== Bile acids in left lung tissue of placebo-treated rhesus macaques ==

Left lung tissue was taken from healthy rhesus monkeys that inhaled a placebo as the control arm of a study of inhaled statins, drugs that block HMG-CoA reductase in the mevalonate pathway. Bile acids are made from cholesterol in the liver and conjugated to glycine or taurine. They reach peripheral tissues such as the lung mainly through the circulation, so tissue levels partly reflect the blood the tissue contains.

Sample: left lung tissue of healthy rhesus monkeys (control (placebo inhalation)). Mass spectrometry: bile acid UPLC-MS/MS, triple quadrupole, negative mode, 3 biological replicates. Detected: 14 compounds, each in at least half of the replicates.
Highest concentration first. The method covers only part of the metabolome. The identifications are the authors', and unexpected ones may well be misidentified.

Glycochenodeoxycholic acid; Glycodeoxycholic acid; Chenodeoxycholic acid; Cholic acid; Glycocholic acid; Taurochenodeoxycholic acid; Taurodeoxycholic acid; Glycolithocholic acid; Glycoursodeoxycholic acid; Ursodeoxycholic acid; Taurocholic acid.
Lithocholic acid; Taurolithocholic acid; Tauroursodeoxycholic acid.

Glycine conjugates lead the list, with glycochenodeoxycholic and glycodeoxycholic acids at the top. Unconjugated chenodeoxycholic and cholic acids are also fairly prominent here. Much of the bile acid measured in lung tissue is likely carried in by blood.